## Danio rerio uba6 Ubiquitin-like modifier-activating enzyme 6

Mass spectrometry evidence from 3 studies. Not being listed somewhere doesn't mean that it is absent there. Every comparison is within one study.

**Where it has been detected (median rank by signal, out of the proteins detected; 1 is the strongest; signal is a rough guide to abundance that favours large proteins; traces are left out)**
* sperm; no. 1600 of 4700 (1 study)
* liver; no. 2200 of 5200 (1 study)
* PAC2 cells; no. 3200 of 6400 (1 study)